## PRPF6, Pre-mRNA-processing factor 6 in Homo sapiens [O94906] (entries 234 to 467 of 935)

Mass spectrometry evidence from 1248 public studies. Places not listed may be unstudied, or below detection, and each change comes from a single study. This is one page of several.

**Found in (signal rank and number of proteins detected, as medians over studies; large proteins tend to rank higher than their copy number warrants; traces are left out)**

- AML blasts; #890 of 5800 (2 studies, 850 to 930)
- HEL92.1.7 cells; #900 of 5800 (1 study)
- NCI-H23 cells; #870 of 5400 (2 studies, 860 to 880)
- HEK293 Flp-In cells; #1100 of 8400 (1 study)
- LN-229 cells; #640 of 2900 (1 study)
- cortical organoids; #830 of 4900 (4 studies, 620 to 1200)
- HK-2 cells (Homo sapiens with Severe acute respiratory syndrome coronavirus 2); #780 of 4300 (1 study)
- SiHa cells (Homo sapiens with Human papillomavirus type 16); #750 of 3900 (1 study)
- naive T cells; #880 of 5400 (1 study)
- DKFZ-BT40 cells; #900 of 5600 (1 study)
- SW1463 cells; #1100 of 8600 (1 study)
- brain organoids (Homo sapiens with Oropouche virus); #870 of 5200 (1 study)
- OPM-2 cells; #1100 of 8100 (1 study)
- lymphoblastoid cells; #730 of 3600 (2 studies, 330 to 1100)
- tumor pericytes; #900 of 5600 (1 study)
- P12-ICHIKAWA cells; #700 of 3300 (1 study)
- iPS cells; #700 of 3400 (5 studies, 500 to 870)
- NCI-H2030 cells; #920 of 5600 (2 studies, 420 to 1400)
- NT2 cells; #960 of 6100 (2 studies, 890 to 1000)
- GP2d cells; #970 of 6200 (1 study)
- HEK293T cells; #890 of 5200 (47 studies, middle half 620 to 1300)
- SW620 cells; #880 of 5000 (6 studies, 400 to 1200)
- CaOV3 cells; #880 of 5000 (1 study)
- DKFZ-BT66 cells; #940 of 5700 (1 study)
- SKOV3-IP1 cells; #990 of 6300 (1 study)
- Huh1 cells; #960 of 5900 (2 studies, 520 to 1400)
- H9 embryonic stem cells; #840 of 4600 (1 study)
- A-498 cells; #910 of 5300 (2 studies, 500 to 1300)
- Panc 10.05 cells; #920 of 5500 (1 study)
- chorionic villi; #490 of 1500 (1 study)
- HEK293T cells (Homo sapiens with Severe acute respiratory syndrome coronavirus 2); #910 of 5200 (1 study)
- CD4+ T cells; #910 of 5200 (4 studies, 520 to 920)
- hESC-derived organoids; #1100 of 7200 (1 study)
- Caco-2 cells; #920 of 5200 (5 studies, 490 to 1400)
- MCF7 cells; #840 of 4400 (34 studies, middle half 560 to 1100)
- SKM-1 cells; #980 of 6000 (1 study)
- LM3 cells; #920 of 5300 (1 study)
- CD34+ bone marrow cells; #820 of 4100 (1 study)
- T-REx-293 cells; #1100 of 7100 (2 studies, 860 to 1300)
- NLF cells; #770 of 3600 (1 study)
- pericytes (Homo sapiens with Human immunodeficiency virus 1 with Severe acute respiratory syndrome coronavirus 2); #1000 of 6500 (1 study)
- bone marrow mesenchymal stem cells; #960 of 5500 (2 studies, 940 to 980)
- ABC-1 cells; #740 of 3300 (1 study)
- pericytes (Homo sapiens with Severe acute respiratory syndrome coronavirus 2); #1000 of 6500 (1 study)
- craniopharyngioma; #780 of 3600 (1 study)
- PEO1 cells; #1000 of 6300 (1 study)
- MFM223 and MDA-MB-231 cells; #1100 of 6900 (1 study)
- SK-MEL-147 cells; #1200 of 8000 (1 study)
- PC-3 cells; #990 of 5800 (10 studies, middle half 980 to 1100)
- iPSC-derived myoblasts; #990 of 5700 (1 study)
- neural progenitor cells; #1100 of 6500 (4 studies, 820 to 1300)
- WM-266-4 cells; #650 of 2500 (1 study)
- CCRF-CEM cells; #800 of 3600 (1 study)
- VL-17A cells; #1000 of 6100 (1 study)
- astrocytes; #840 of 4000 (3 studies, 570 to 1700)
- chronic lymphocytic leukemia cells; #820 of 3800 (3 studies, 530 to 1100)
- 22Rv1 cells; #940 of 5100 (9 studies, middle half 810 to 1300)
- HEK293T cells (Homo sapiens with Human immunodeficiency virus 1); #380 of 800 (1 study)
- A549 cells; #1100 of 6300 (28 studies, middle half 860 to 1400)
- transplanted colon organoids; #920 of 4700 (1 study)
- melanoma; #1100 of 7300 (3 studies, 810 to 2000)
- U-87 MG cells; #960 of 5200 (4 studies, 300 to 1600)
- HPB-ALL cells; #760 of 3200 (1 study)
- K562 cells; #1000 of 5900 (24 studies, middle half 730 to 1500)
- HMC3 cells; #1200 of 8100 (2 studies, 960 to 1500)
- ES-2 cells; #940 of 4800 (1 study)
- endothelial cells; #700 of 2700 (2 studies, 540 to 860)
- HSC-6 cells; #770 of 3200 (1 study)
- ovarian carcinoma; #910 of 4400 (1 study)
- OKF6/TERT1 cells; #880 of 4100 (1 study)
- CD4+ CAR-T cells; #980 of 5100 (1 study)
- glioma stem cells; #1200 of 7000 (3 studies, 1100 to 1300)
- HMy2.C1R cells; #1200 of 7700 (1 study)
- low-grade serous ovarian carcinoma cell lines; #1000 of 5500 (1 study)
- NBL-S cells; #870 of 3900 (1 study)
- pluripotent stem cell-derived neurons; #890 of 4100 (1 study)
- WM239A cells; #1200 of 7200 (1 study)
- trophoblast stem cells; #1000 of 5200 (2 studies, 660 to 1400)
- intermediate monocytes; #900 of 4100 (1 study)
- osteoblasts; #1200 of 7100 (1 study)
- MRC-5 cells (Homo sapiens with Simian adenovirus Y25 with Severe acute respiratory syndrome coronavirus 2); #1100 of 5900 (1 study)
- SW1710 cells; #710 of 2500 (1 study)
- trophectoderm-like cells; #1300 of 8600 (1 study)
- AC16 cells; #1100 of 6500 (2 studies, 1100 to 1200)
- MelJuSo cells; #1000 of 5000 (2 studies, 680 to 1300)
- HEK293 cells; #1100 of 5900 (49 studies, middle half 700 to 1300)
- HL-60 cells; #1000 of 5300 (5 studies, 540 to 3500)
- placenta barrier model; #1200 of 7000 (1 study)
- cancer-associated fibroblasts; #1200 of 6700 (2 studies, 1000 to 1300)
- KM12C cells; #1200 of 6800 (1 study)
- Huh7 cells; #1200 of 7000 (12 studies, middle half 600 to 1300)
- memory T cells; #1100 of 5500 (1 study)
- iPSC-derived astrocytes; #1200 of 6800 (4 studies, 1000 to 1800)
- MM.1S cells; #1100 of 5600 (8 studies, middle half 740 to 1400)
- MRC-5 cells; #980 of 4700 (2 studies, 840 to 1100)
- SeAx cells; #850 of 3500 (1 study)
- BLM cells; #1300 of 7700 (1 study)
- NIH:OVCAR-3 cells; #1000 of 4900 (1 study)
- induced neurons; #1100 of 5900 (5 studies, 940 to 1100)
- OV81.2 cells; #1200 of 7200 (1 study)
- BT-474 cells; #1100 of 5800 (4 studies, 400 to 1400)
- pluripotent stem cells; #1100 of 5600 (1 study)
- HSB-2 cells; #840 of 3300 (1 study)
- hTERT RPE-1 cells; #1200 of 7100 (3 studies, 1200 to 2200)
- HT-1080 cells; #1000 of 5000 (5 studies, 440 to 2300)
- PEER cells; #850 of 3400 (1 study)
- RPMI-8226 cells; #1000 of 4900 (3 studies, 490 to 1100)
- HCCLM3 cells; #1100 of 5800 (1 study)
- MDA-MB-231 cells; #1000 of 4600 (36 studies, middle half 740 to 1300)
- iPSC-derived cardiomyocytes; #1100 of 6000 (7 studies, 550 to 2000)
- neuroblastoma cells; #770 of 2700 (2 studies, 730 to 810)
- MOLT-16 cells; #860 of 3400 (1 study)
- neurons; #1100 of 5800 (1 study)
- induced regulatory T cells; #880 of 3500 (1 study)
- AsPC-1 cells; #950 of 4000 (3 studies, 740 to 1100)
- THP-1 cells (Homo sapiens with Semliki Forest virus); #1100 of 4900 (1 study)
- THP-1 cells; #1000 of 4400 (19 studies, middle half 810 to 1300)
- DLD-1 cells; #930 of 3800 (9 studies, middle half 760 to 1000)
- activated CD4+ T cells; #890 of 3400 (1 study)
- liver sinusoidal endothelial cells; #1300 of 6800 (1 study)
- iPSC-derived microglia; #1200 of 6700 (2 studies, 820 to 1700)
- brain microvascular endothelial cells; #1100 of 4900 (5 studies, 800 to 1400)
- Ishikawa cells; #1100 of 5400 (2 studies, 440 to 1800)
- H441 cells; #1300 of 7600 (3 studies, 970 to 1600)
- KARPAS-45 cells; #880 of 3400 (1 study)
- iPSC-derived cortical neurons; #1100 of 5500 (2 studies, 1100 to 1200)
- skin-derived mast cells; #980 of 4100 (1 study)
- SQ20B cells; #870 of 3200 (1 study)
- mobilized peripheral blood CD34+ cells; #1400 of 8300 (1 study)
- OVCAR-8 cells; #1200 of 6000 (3 studies, 770 to 1800)
- liver spheroids; #1200 of 5900 (1 study)
- fibroblasts; #1200 of 5700 (6 studies, 400 to 2000)
- MOLM-13 cells; #1100 of 4800 (4 studies, 690 to 1800)
- H460 cells; #1100 of 4800 (2 studies, 1000 to 1100)
- CD3+ T cells; #870 of 3100 (1 study)
- neural stem cell spheroids; #800 of 2600 (1 study)
- KM12SM cells; #1300 of 6700 (1 study)
- breast tumor; #1000 of 4400 (6 studies, 680 to 1200)
- MO3.13 cells; #670 of 1800 (4 studies, 420 to 1200)
- LNCaP cells; #1100 of 5000 (8 studies, middle half 940 to 1200)
- CHLA-266 cells; #820 of 2700 (1 study)
- RT-112 cells; #800 of 2600 (2 studies, 510 to 1100)
- endothelial colony forming cells; #1400 of 8300 (1 study)
- OCI cells; #850 of 2900 (1 study)
- NCI-H838 cells; #890 of 3100 (1 study)
- HPAC cells; #1000 of 4300 (2 studies, 860 to 1200)
- KURAMOCHI cells; #1100 of 5100 (1 study)
- Patu-T cells; #840 of 2800 (1 study)
- kidney cortex; #1300 of 6200 (1 study)
- HEK293T cells (Homo sapiens with Human immunodeficiency virus 2); #480 of 890 (1 study)
- RMG-1 cells; #810 of 2500 (1 study)
- SUIT-2.028 cells; #670 of 1700 (1 study)
- U2OS cells; #1100 of 4800 (20 studies, middle half 890 to 1500)
- SCC61 cells; #930 of 3300 (1 study)
- C1R cells; #770 of 2200 (1 study)
- esophagus; #1200 of 5800 (3 studies, 290 to 1600)
- brain endothelial cells; #1500 of 8500 (1 study)
- LPS141 cells; #1300 of 6600 (1 study)
- 143B cells; #1100 of 4500 (1 study)
- U251 cells; #1200 of 5400 (3 studies, 1200 to 1400)
- 92-1 cells; #890 of 2900 (1 study)
- LN-18 cells; #780 of 2300 (1 study)
- EBC-1 cells; #1400 of 7100 (1 study)
- PC-3 and PC-3M cells; #850 of 2600 (1 study)
- colon organoids; #1200 of 5400 (2 studies, 940 to 1500)
- HPNE cells; #1200 of 4900 (1 study)
- anterior lens capsule; #1200 of 5500 (1 study)
- SW48 cells; #960 of 3400 (1 study)
- double-positive cells; #1300 of 5800 (1 study)
- diffuse intrinsic pontine glioma cells; #850 of 2600 (1 study)
- regulatory T cells; #930 of 3100 (1 study)
- foreskin fibroblasts; #1200 of 5100 (2 studies, 500 to 1900)
- lung endothelial cells; #1500 of 8500 (1 study)
- kidney endothelial cells; #1500 of 8500 (1 study)
- honeycomb cyst airway; #1000 of 3500 (1 study)
- conventional CD4+ T cells; #920 of 3000 (1 study)
- pancreatic duct-like organoids; #1200 of 5200 (2 studies, 740 to 1700)
- nasal epithelium ALI culture; #1100 of 4300 (1 study)
- aortic endothelial cells; #1300 of 6100 (2 studies, 1200 to 1500)
- cultured breast cell line; #1400 of 6900 (1 study)
- spleen; #970 of 3200 (1 study)
- UPMM3 cells; #970 of 3200 (1 study)
- JSQ-3 cells; #980 of 3300 (1 study)
- telencephalic organoids; #1300 of 5900 (1 study)
- leukemic stem/progenitor cells; #1500 of 7800 (1 study)
- Capan-2 cells; #1000 of 3700 (2 studies, 1000 to 1100)
- NCI-H292 cells; #1300 of 6000 (1 study)
- HPAF-II cells; #1100 of 3800 (2 studies, 950 to 1200)
- nasal epithelium ALI culture (Homo sapiens with Severe acute respiratory syndrome coronavirus 2); #1100 of 4300 (1 study)
- BJ-5ta cells; #1400 of 6400 (1 study)
- thymus; #960 of 3100 (1 study)
- pancreatic tumor; #1600 of 8200 (2 studies, 1500 to 1600)
- glioblastoma stem cells; #940 of 2900 (2 studies, 660 to 1200)
- NCH82 cells; #880 of 2600 (1 study)
- HUVEC; #1400 of 6500 (5 studies, 1300 to 1700)
- iPSC-derived podocytes; #1000 of 3400 (1 study)
- HD-MB03 cells; #1100 of 4300 (2 studies, 970 to 1300)
- H4 cells; #1200 of 5100 (1 study)
- MNT-1 cells; #1300 of 5800 (2 studies, 880 to 1800)
- LS174T cells; #1200 of 4700 (2 studies, 1100 to 1400)
- RERF-LC-KJ cells; #1000 of 3300 (1 study)
- A2780 cells; #1500 of 7300 (3 studies, 900 to 1600)
- LOUCY cells; #1100 of 3600 (1 study)
- HCT-15 cells; #1400 of 5900 (2 studies, 1000 to 1700)
- BT-20 cells; #1400 of 6000 (2 studies, 440 to 2300)
- colon cancer cells; #1400 of 6100 (1 study)
- patient-derived tumoroids; #1400 of 6600 (1 study)
- NCI-H1975 cells; #1300 of 5500 (2 studies, 950 to 1700)
- midbrain organoids; #1200 of 4400 (2 studies, 750 to 1600)
- HBEC3-KT cells; #1200 of 4600 (1 study)
- ChiPS4 cells; #1100 of 3900 (1 study)
- HFF-1 cells; #1200 of 4700 (4 studies, 1100 to 2100)
- naive B cells; #1000 of 3300 (2 studies, 880 to 1200)
- UPMD2 cells; #1000 of 3200 (1 study)
- Expi293F cells; #1100 of 3400 (1 study)
- DU145 cells; #1400 of 6200 (2 studies, 1200 to 1600)
- iPSC-derived cardiomyocyte differentiation culture; #1200 of 4400 (1 study)
- cerebral organoids; #1300 of 5400 (9 studies, middle half 900 to 1600)
- epidermal keratinocytes; #1100 of 3400 (2 studies, 860 to 1300)
- SUP-T1 cells; #960 of 2700 (2 studies, 640 to 1300)
- bone marrow plasma cells; #1300 of 4900 (2 studies, 490 to 2100)
- iPSC-derived neurons; #1500 of 6800 (6 studies, 860 to 3000)
- colorectal cancer organoids; #1500 of 6200 (3 studies, 250 to 2100)
- ALL-SIL cells; #1100 of 3300 (1 study)
- low-density neutrophils; #1100 of 3200 (1 study)
- AML cells; #1400 of 5800 (4 studies, 600 to 1500)
- RCC4 cells; #1500 of 6300 (1 study)
- QBI-293 cells; #1600 of 7000 (1 study)
- HFF-1 cells (Homo sapiens with Human betaherpesvirus 5); #1300 of 5100 (1 study)
- enteroids; #1500 of 6300 (1 study)
- SCaBER cells; #1400 of 5400 (1 study)
- SK-N-BE(2) cells; #1500 of 6600 (2 studies, 780 to 2300)
- neuroepithelial stem cells; #1100 of 3200 (1 study)
- pancreatic β-like cell spheroids; #920 of 2400 (1 study)